**MAP7 domain-containing protein 2 (Map7d2), Rattus norvegicus**

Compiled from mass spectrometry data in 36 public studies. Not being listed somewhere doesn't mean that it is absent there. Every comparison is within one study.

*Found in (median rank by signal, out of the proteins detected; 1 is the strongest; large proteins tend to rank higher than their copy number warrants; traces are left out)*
neurointermediate lobe of pituitary [no. 500 of 7400 (2 studies, 410 to 590)]
nucleus accumbens [no. 1000 of 5900 (2 studies, 790 to 1200)]
cerebellar white matter [no. 1000 of 4900 (1 study)]
trigeminal ganglion [no. 1100 of 4800 (1 study)]
spinal cord [no. 1300 of 6200 (3 studies, 1000 to 2300)]
medial amygdala [no. 1300 of 4500 (1 study)]
frontal cortex [no. 1500 of 5800 (2 studies, 1400 to 1600)]
cerebellum molecular layer [no. 1600 of 5100 (1 study)]
hippocampus [no. 1600 of 4400 (9 studies, middle half 1200 to 1800)]
INS-1E cells [no. 1900 of 6300 (2 studies, 880 to 3000)]
medial prefrontal cortex [no. 1800 of 4500 (1 study)]
Sertoli cells [no. 1800 of 4400 (1 study)]
PC12 cells [no. 1900 of 3900 (1 study)]
cerebral cortex [no. 1900 of 3900 (1 study)]
INS-1 cells [no. 2400 of 5000 (1 study)]
cultured neuronal cells [no. 2700 of 6300 (1 study)]
neocortex [no. 2000 of 3300 (1 study)]
testis [no. 2700 of 5600 (1 study)]
cortical neurons [no. 2600 of 4700 (1 study)]
brain [no. 2300 of 3500 (5 studies, 1500 to 2600)]

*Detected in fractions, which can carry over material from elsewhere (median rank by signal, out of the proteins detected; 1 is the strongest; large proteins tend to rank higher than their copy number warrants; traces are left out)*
INS-1E cells, membranes [no. 1500 of 9300 (1 study)]
frontal cortex, synaptosomes [no. 1600 of 6700 (1 study)]

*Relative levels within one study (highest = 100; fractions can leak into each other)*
fractions of INS-1E cells: membranes 100, whole 40, cytoplasm 19, nucleus 10

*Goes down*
hippocampus of 8.5-month-old male rats | NHE6 knockout vs wild type | 1.3-fold (n=7)

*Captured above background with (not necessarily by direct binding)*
streptavidin pull-downs of biotinylated proteins from cultured rat cortical neurons expressing BioID2 fusions | TTBK2 pull-down vs GFP control | quantified only in TTBK2 bait (n=3)

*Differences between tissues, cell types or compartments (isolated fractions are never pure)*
Rattus norvegicus brain | synaptic vesicle fraction vs synaptosome fraction | 3.8-fold lower (n=3)
Rattus norvegicus INS-1E cells | cytoplasm vs total lysate | 2.9-fold lower (n=3)
Rattus norvegicus INS-1E cells | membrane fraction vs total lysate | 1.9-fold higher (n=3)
Rattus norvegicus INS-1E cells | nucleus vs total lysate | 4-fold lower (n=3)